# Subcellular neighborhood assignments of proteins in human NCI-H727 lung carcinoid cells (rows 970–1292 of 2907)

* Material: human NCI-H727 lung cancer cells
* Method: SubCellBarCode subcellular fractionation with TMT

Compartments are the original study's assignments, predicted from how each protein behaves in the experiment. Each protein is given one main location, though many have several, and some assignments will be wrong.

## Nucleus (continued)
* BAH and coiled-coil domain-containing protein 1 (BAHCC1)
* Bromo adjacent homology domain-containing 1 protein (BAHD1)
* Bromodomain adjacent to zinc finger domain protein 1A (BAZ1A)
* Tyrosine-protein kinase BAZ1B (BAZ1B)
* Bromodomain adjacent to zinc finger domain protein 2A (BAZ2A)
* Bromodomain adjacent to zinc finger domain protein 2B (BAZ2B)
* HMG box transcription factor BBX (BBX)
* Pre-mRNA-splicing factor SPF27 (BCAS2)
* Branched-chain-amino-acid aminotransferase, mitochondrial (BCAT2)  UniProt gives mitochondrion
* Cholinesterase (BCHE)  UniProt gives secreted
* 2-oxoisovalerate dehydrogenase subunit beta, mitochondrial (BCKDHB)  UniProt gives mitochondrion
* BCL11 transcription factor A (BCL11A)
* B-cell CLL/lymphoma 7 protein family member A (BCL7A)
* B-cell CLL/lymphoma 9-like protein (BCL9L)
* Bcl-2-associated transcription factor 1 (BCLAF1)
* BCLAF1 and THRAP3 family member 3 (BCLAF3)  UniProt gives mitochondrion
* BCL-6 corepressor (BCOR)
* Transcription factor TFIIIB component B'' homolog (BDP1)
* BEN domain-containing protein 3 (BEND3)
* BEN domain-containing protein 7 (BEND7)
* Class A basic helix-loop-helix protein 15 (BHLHA15)
* Class E basic helix-loop-helix protein 40 (BHLHE40)
* BRD4-interacting chromatin-remodeling complex-associated protein (BICRA)
* RecQ-like DNA helicase BLM (BLM)
* Ribosome biogenesis protein BMS1 homolog (BMS1)
* Biorientation of chromosomes in cell division protein 1-like 1 (BOD1L1)
* Ribosome biogenesis protein BOP1 (BOP1)
* Serine hydrolase BPHL (BPHL)  UniProt gives mitochondrion
* Nucleosome-remodeling factor subunit BPTF (BPTF)
* Bromodomain-containing protein 1 (BRD1)
* Bromodomain-containing protein 2 (BRD2)
* Bromodomain-containing protein 4 (BRD4)
* Bromodomain-containing protein 8 (BRD8)
* Ribosome biogenesis protein BRX1 homolog (BRIX1)
* Breast cancer metastasis-suppressor 1-like protein (BRMS1L)
* Peregrin (BRPF1)
* Bromodomain and WD repeat-containing protein 1 (BRWD1)
* Biotinidase (BTD)  UniProt gives secreted and extracellular space
* Protein BTG2 (BTG2)
* F-box/WD repeat-containing protein 1A (BTRC)
* Mitotic checkpoint protein BUB3 (BUB3)
* BUD13 homolog (BUD13)
* Protein BUD31 homolog (BUD31)
* Bystin (BYSL)
* Uncharacterized protein C11orf98 (C11orf98)
* Protein CUSTOS (C12orf43)
* UPF0547 protein C16orf87 (C16orf87)
* Uncharacterized protein C16orf96 (C16orf96)
* C18orf21 protein (C18orf21)
* Uncharacterized protein C19orf47 (C19orf47)
* Alternative protein C19orf57 (C19orf57)
* Nuclear nucleic acid-binding protein C1D (C1D)
* Complement C1q tumor necrosis factor-related protein 6 (C1QTNF6)  UniProt gives secreted
* Complement C1r subcomponent-like protein (C1RL)  UniProt gives secreted
* UPF0690 protein C1orf52 (C1orf52)
* Ashwin (C2orf49)
* UPF0561 protein C2orf68 (C2orf68)
* C7orf50 protein (C7orf50)
* UPF0488 protein C8orf33 (C8orf33)
* UPF0598 protein C8orf82 (C8orf82)
* Splicing factor C9orf78 (C9orf78)
* Uncharacterized protein C9orf85 (C9orf85)
* Carbonic anhydrase 5B, mitochondrial (CA5B)  UniProt gives mitochondrion
* Calcineurin-binding protein cabin-1 (CABIN1)
* Calcium-binding protein 7 (CABP7)  UniProt gives Golgi and cytoplasm
* Voltage-dependent P/Q-type calcium channel subunit alpha-1A (CACNA1A)  UniProt gives cell membrane
* Calreticulin (CALR)  UniProt gives endoplasmic reticulum and cytoplasm
* Calumenin (CALU)  UniProt gives endoplasmic reticulum and Golgi
* Caprin-1 (CAPRIN1)  UniProt gives cytoplasm and cytoplasmic ribonucleoprotein granule
* Probable cysteine--tRNA ligase, mitochondrial (CARS2)  UniProt gives mitochondrion
* Zinc finger protein castor homolog 1 (CASZ1)
* Protein CBFA2T2 (CBFA2T2)
* Protein CBFA2T3 (CBFA2T3)
* Chromobox protein homolog 3 (CBX3)
* E3 SUMO-protein ligase CBX4 (CBX4)
* Chromobox protein homolog 5 (CBX5)
* Chromobox protein homolog 6 (CBX6)
* Chromobox protein homolog 8 (CBX8)
* Cell division cycle and apoptosis regulator protein 1 (CCAR1)  UniProt gives cytoplasm and perinuclear region
* Cell cycle and apoptosis regulator protein 2 (CCAR2)
* Coiled-coil domain-containing protein 117 (CCDC117)
* Coiled-coil domain-containing protein 137 (CCDC137)
* Coiled-coil domain-containing protein 149 (CCDC149)
* Coiled-coil domain-containing protein 157 (CCDC157)
* Coiled-coil domain-containing protein 174 (CCDC174)
* Thyroid transcription factor 1-associated protein 26 (CCDC59)
* Coiled-coil domain-containing protein 82 (CCDC82)
* Coiled-coil domain-containing protein 85B (CCDC85B)
* Coiled-coil domain-containing protein 86 (CCDC86)
* Cyclin-H (CCNH)
* Cyclin-K (CCNK)
* Cyclin-L1 (CCNL1)
* Cyclin-L2 (CCNL2)
* Cyclin-T2 (CCNT2)
* DNA-directed RNA polymerase I subunit RPA34 (CD3EAP)
* Cell division cycle protein 16 homolog (CDC16)  UniProt gives cytoplasm and cytoskeleton
* Cell division cycle protein 23 homolog (CDC23)
* Anaphase-promoting complex subunit CDC26 (CDC26)
* Cell division cycle protein 27 homolog (CDC27)
* Pre-mRNA-processing factor 17 (CDC40)
* Cell division cycle 5-like protein (CDC5L)
* Cell division cycle 7-related protein kinase (CDC7)
* Parafibromin (CDC73)
* Cell division cycle-associated protein 2 (CDCA2)
* Sororin (CDCA5)
* Cell division cycle-associated 7-like protein (CDCA7L)
* Borealin (CDCA8)
* Cyclin-dependent kinase 11A (CDK11A)
* Cyclin-dependent kinase 11B (CDK11B)
* Cyclin-dependent kinase 12 (CDK12)
* Cyclin-dependent kinase 13 (CDK13)
* Cyclin-dependent kinase 7 (CDK7)
* Cyclin-dependent kinase 8 (CDK8)
* Cyclin-dependent kinase 9 (CDK9)
* Cyclin-dependent kinase inhibitor 1B (CDKN1B)
* CDKN2A-interacting protein (CDKN2AIP)
* CDKN2AIP N-terminal-like protein (CDKN2AIPNL)
* Cerebral dopamine neurotrophic factor (CDNF)  UniProt gives secreted
* Cysteine-rich DPF motif domain-containing protein 1 (CDPF1)
* Chromodomain Y-like protein (CDYL)
* Chromodomain Y-like protein 2 (CDYL2)
* CCAAT/enhancer-binding protein beta (CEBPB)
* CCAAT/enhancer-binding protein gamma (CEBPG)
* CCAAT/enhancer-binding protein zeta (CEBPZ)
* CUGBP Elav-like family member 1 (CELF1)
* CUGBP Elav-like family member 3 (CELF3)
* CUGBP Elav-like family member 4 (CELF4)
* Major centromere autoantigen B (CENPB)
* Centromere protein C (CENPC)
* Centromere protein I (CENPI)
* Centromere protein N (CENPN)
* Centromere protein P (CENPP)
* Centromere protein Q (CENPQ)
* Centromere protein U (CENPU)
* Centromere protein V (CENPV)
* Liver carboxylesterase 1 (CES1)  UniProt gives endoplasmic reticulum and cytoplasm
* Cocaine esterase (CES2)  UniProt gives endoplasmic reticulum
* Cystic fibrosis transmembrane conductance regulator (CFTR)
* CGG triplet repeat-binding protein 1 (CGGBP1)
* Chromatin assembly factor 1 subunit A (CHAF1A)
* Chromatin assembly factor 1 subunit B (CHAF1B)
* Coiled-coil-helix-coiled-coil-helix domain-containing protein 7 (CHCHD7)  UniProt gives mitochondrion
* Chromodomain-helicase-DNA-binding protein 1 (CHD1)
* Chromodomain-helicase-DNA-binding protein 2 (CHD2)
* Chromodomain-helicase-DNA-binding protein 3 (CHD3)
* Chromodomain-helicase-DNA-binding protein 4 (CHD4)
* Chromodomain-helicase-DNA-binding protein 6 (CHD6)
* Chromodomain-helicase-DNA-binding protein 8 (CHD8)
* Calcium homeostasis endoplasmic reticulum protein (CHERP)  UniProt gives cytoplasm and perinuclear region
* E3 ubiquitin-protein ligase CHFR (CHFR)
* Chromogranin-A (CHGA)  UniProt gives secreted and cytoplasmic vesicle
* Secretogranin-1 (CHGB)  UniProt gives secreted
* Chitinase domain-containing protein 1 (CHID1)  UniProt gives secreted and lysosome
* Chromosome transmission fidelity protein 8 homolog (CHTF8)
* Chromatin target of PRMT1 protein (CHTOP)
* Protein capicua homolog (CIC)
* Cold-inducible RNA-binding protein (CIRBP)
* Citron Rho-interacting kinase (CIT)  UniProt gives cytoplasm
* Cip1-interacting zinc finger protein (CIZ1)
* Cytoskeleton-associated protein 2-like (CKAP2L)  UniProt gives cytoplasm and cytoskeleton
* Creatine kinase S-type, mitochondrial (CKMT2)  UniProt gives mitochondrion
* CLK4-associating serine/arginine rich protein (CLASRP)
* Dual specificity protein kinase CLK1 (CLK1)
* Dual specificity protein kinase CLK2 (CLK2)
* Dual specificity protein kinase CLK3 (CLK3)
* Circadian locomoter output cycles protein kaput (CLOCK)
* Polyribonucleotide 5'-hydroxyl-kinase Clp1 (CLP1)
* ATP-dependent Clp protease proteolytic subunit, mitochondrial (CLPP)  UniProt gives mitochondrion
* Claspin (CLSPN)
* N-acylneuraminate cytidylyltransferase (CMAS)
* Cx9C motif-containing protein 4 (CMC4)  UniProt gives mitochondrion
* Cap-specific mRNA (nucleoside-2'-O-)-methyltransferase 1 (CMTR1)
* CCR4-NOT transcription complex subunit 3 (CNOT3)
* Protein canopy homolog 3 (CNPY3)  UniProt gives endoplasmic reticulum
* Protein canopy homolog 4 (CNPY4)  UniProt gives secreted
* Contactin-associated protein-like 4 (CNTNAP4)  UniProt gives presynaptic cell membrane
* Cytochrome c oxidase assembly factor 4 homolog, mitochondrial (COA4)  UniProt gives mitochondrion
* Cytochrome c oxidase assembly factor 6 homolog (COA6)  UniProt gives mitochondrion
* Cytochrome c oxidase assembly factor 7 (COA7)  UniProt gives mitochondrion
* Cochlin (COCH)  UniProt gives secreted and extracellular space
* Coilin (COIL)
* Coronin-1C (CORO1C)  UniProt gives cell membrane and cell projection
* Carboxypeptidase E (CPE)  UniProt gives cytoplasmic vesicle and secretory vesicle
* Oxygen-dependent coproporphyrinogen-III oxidase, mitochondrial (CPOX)  UniProt gives mitochondrion
* Carbamoyl-phosphate synthase [ammonia], mitochondrial (CPS1)
* Cleavage and polyadenylation specificity factor subunit 1 (CPSF1)
* Cleavage and polyadenylation specificity factor subunit 6 (CPSF6)
* Cleavage and polyadenylation specificity factor subunit 7 (CPSF7)
* Protein cramped-like (CRAMP1)
* DNA-directed RNA polymerase III subunit RPC9 (CRCP)
* Cyclic AMP-responsive element-binding protein 1 (CREB1)
* CREB-binding protein (CREBBP)
* Protein disulfide isomerase CRELD2 (CRELD2)  UniProt gives endoplasmic reticulum
* Corticoliberin (CRH)  UniProt gives secreted
* Crooked neck-like protein 1 (CRNKL1)
* Cryptochrome-1 (CRY1)
* Cryptochrome-2 (CRY2)
* Citrate synthase, mitochondrial (CS)  UniProt gives mitochondrion
* Cystatin-C (CST3)  UniProt gives secreted
* Cystatin-M (CST6)  UniProt gives secreted
* Cleavage stimulation factor subunit 1 (CSTF1)
* Cleavage stimulation factor subunit 2 (CSTF2)
* Cleavage stimulation factor subunit 3 (CSTF3)
* C-terminal-binding protein 2 (CTBP2)
* Transcriptional repressor CTCF (CTCF)
* RNA polymerase II subunit A C-terminal domain phosphatase (CTDP1)
* CTD small phosphatase-like protein 2 (CTDSPL2)
* Collagen triple helix repeat-containing protein 1 (CTHRC1)  UniProt gives secreted and extracellular space
* RNA polymerase-associated protein CTR9 homolog (CTR9)
* Cathepsin B (CTSB)  UniProt gives lysosome and melanosome
* Dipeptidyl peptidase 1 (CTSC)  UniProt gives lysosome
* Cathepsin D (CTSD)  UniProt gives lysosome and melanosome
* Procathepsin L (CTSL)
* Cathepsin L2 (CTSV)  UniProt gives lysosome
* Pre-mRNA-splicing factor CWC22 homolog (CWC22)
* Pre-mRNA-splicing factor CWC25 homolog (CWC25)
* Spliceosome-associated protein CWC27 homolog (CWC27)
* CWF19-like protein 1 (CWF19L1)
* CWF19-like protein 2 (CWF19L2)
* C-X-C motif chemokine 16 (CXCL16)  UniProt gives cell membrane and secreted
* CXXC-type zinc finger protein 1 (CXXC1)
* CXXC-type zinc finger protein 5 (CXXC5)
* Cytochrome c (CYCS)  UniProt gives mitochondrion
* Dachshund homolog 1 (DACH1)
* Death-associated protein kinase 3 (DAPK3)
* Aspartate--tRNA ligase, mitochondrial (DARS2)  UniProt gives mitochondrion
* Death domain-associated protein 6 (DAXX)
* DAZ-associated protein 1 (DAZAP1)
* Protein DBF4 homolog A (DBF4)
* DDB1- and CUL4-associated factor 1 (DCAF1)
* DDB1- and CUL4-associated factor 13 (DCAF13)
* DDB1- and CUL4-associated factor 17 (DCAF17)
* DDB1- and CUL4-associated factor 4 (DCAF4)
* DDB1- and CUL4-associated factor 5 (DCAF5)
* DNA cross-link repair 1A protein (DCLRE1A)
* Protein artemis (DCLRE1C)
* m7GpppN-mRNA hydrolase (DCP2)
* DET1- and DDB1-associated protein 1 (DDA1)
* DNA damage-binding protein 2 (DDB2)
* Probable ATP-dependent RNA helicase DDX10 (DDX10)
* Probable ATP-dependent RNA helicase DDX17 (DDX17)
* ATP-dependent RNA helicase DDX18 (DDX18)
* Nucleolar RNA helicase 2 (DDX21)
* Probable ATP-dependent RNA helicase DDX23 (DDX23)
* ATP-dependent RNA helicase DDX24 (DDX24)
* Probable ATP-dependent RNA helicase DDX27 (DDX27)
* ATP-dependent DNA helicase DDX31 (DDX31)
* ATP-dependent RNA helicase DDX39A (DDX39A)
* Spliceosome RNA helicase DDX39B (DDX39B)
* Probable ATP-dependent RNA helicase DDX41 (DDX41)
* ATP-dependent RNA helicase DDX42 (DDX42)
* Probable ATP-dependent RNA helicase DDX46 (DDX46)
* Probable ATP-dependent RNA helicase DDX49 (DDX49)
* Probable ATP-dependent RNA helicase DDX5 (DDX5)
* ATP-dependent RNA helicase DDX50 (DDX50)
* ATP-dependent RNA helicase DDX51 (DDX51)
* Probable ATP-dependent RNA helicase DDX52 (DDX52)
* ATP-dependent RNA helicase DDX54 (DDX54)
* ATP-dependent RNA helicase DDX55 (DDX55)
* Probable ATP-dependent RNA helicase DDX56 (DDX56)
* Probable ATP-dependent RNA helicase DDX60-like (DDX60L)
* Deformed epidermal autoregulatory factor 1 homolog (DEAF1)
* 2,4-dienoyl-CoA reductase [(3E)-enoyl-CoA-producing], mitochondrial (DECR1)  UniProt gives mitochondrion
* Protein DEK (DEK)
* Microprocessor complex subunit DGCR8 (DGCR8)
* Deoxyguanosine kinase, mitochondrial (DGUOK)  UniProt gives mitochondrion
* Dehydrogenase/reductase SDR family member 4-like 2 (DHRS4L2)  UniProt gives secreted
* 2-oxoadipate dehydrogenase complex component E1 (DHTKD1)  UniProt gives mitochondrion
* ATP-dependent RNA helicase DHX15 (DHX15)
* Pre-mRNA-splicing factor ATP-dependent RNA helicase DHX16 (DHX16)
* ATP-dependent RNA helicase DHX33 (DHX33)
* Probable ATP-dependent RNA helicase DHX37 (DHX37)
* Pre-mRNA-splicing factor ATP-dependent RNA helicase PRP16 (DHX38)
* Probable ATP-dependent RNA helicase DHX40 (DHX40)
* Putative ATP-dependent RNA helicase DHX57 (DHX57)
* ATP-dependent RNA helicase DHX8 (DHX8)
* ATP-dependent RNA helicase A (DHX9)
* Diablo IAP-binding mitochondrial protein (DIABLO)  UniProt gives mitochondrion and cytoplasm
* Death-inducer obliterator 1 (DIDO1)
* Dimethyladenosine transferase (DIMT1)
* H/ACA ribonucleoprotein complex subunit DKC1 (DKC1)
* DnaJ homolog subfamily B member 11 (DNAJB11)  UniProt gives endoplasmic reticulum
* DnaJ homolog subfamily C member 17 (DNAJC17)
* DnaJ homolog subfamily C member 3 (DNAJC3)  UniProt gives endoplasmic reticulum
* DnaJ homolog subfamily C member 8 (DNAJC8)
* Deoxyribonuclease-1 (DNASE1)
* Deoxyribonuclease-2-alpha (DNASE2)  UniProt gives lysosome
* DNL-type zinc finger protein (DNLZ)  UniProt gives mitochondrion
* DNA (cytosine-5)-methyltransferase 1 (DNMT1)
* DNA (cytosine-5)-methyltransferase 3B (DNMT3B)
* Deoxynucleotidyltransferase terminal-interacting protein 1 (DNTTIP1)
* Deoxynucleotidyltransferase terminal-interacting protein 2 (DNTTIP2)
* Protein downstream neighbor of Son (DONSON)
* Histone-lysine N-methyltransferase, H3 lysine-79 specific (DOT1L)
* Protein dpy-30 homolog (DPY30)
* Dihydropyrimidinase-related protein 5 (DPYSL5)  UniProt gives cytoplasm
* Ribonuclease 3 (DROSHA)
* Kinetochore-associated protein DSN1 homolog (DSN1)
* Denticleless protein homolog (DTL)
* tRNA-dihydrouridine(47) synthase [NAD(P)(+)]-like (DUS3L)
* RNA/RNP complex-1-interacting phosphatase (DUSP11)
* Dual specificity tyrosine-phosphorylation-regulated kinase 1A (DYRK1A)
* Transcription factor E2F3 (E2F3)
* Transcription factor E2F8 (E2F8)
* Probable rRNA-processing protein EBP2 (EBNA1BP2)
* Delta(3,5)-Delta(2,4)-dienoyl-CoA isomerase, mitochondrial (ECH1)  UniProt gives mitochondrion and peroxisome
* Enoyl-CoA hydratase domain-containing protein 3, mitochondrial (ECHDC3)  UniProt gives mitochondrion
* Enoyl-CoA hydratase, mitochondrial (ECHS1)  UniProt gives mitochondrion
* Enoyl-CoA delta isomerase 1, mitochondrial (ECI1)  UniProt gives mitochondrion
* Extracellular matrix protein 1 (ECM1)  UniProt gives secreted and extracellular space
* Enhancer of mRNA-decapping protein 4 (EDC4)
* Early endosome antigen 1 (EEA1)  UniProt gives cytoplasm and early endosome membrane
* 116 kDa U5 small nuclear ribonucleoprotein component (EFTUD2)
* ETS homologous factor (EHF)
* Histone-lysine N-methyltransferase EHMT1 (EHMT1)
* Histone-lysine N-methyltransferase EHMT2 (EHMT2)
* Eukaryotic translation initiation factor 4E type 2 (EIF4E2)  UniProt gives cytoplasm and p-body
* Zinc phosphodiesterase ELAC protein 2 (ELAC2)
* ETS-related transcription factor Elf-1 (ELF1)
* ETS-related transcription factor Elf-2 (ELF2)
* ETS-related transcription factor Elf-3 (ELF3)
* RNA polymerase II elongation factor ELL2 (ELL2)
* Elongin-A (ELOA)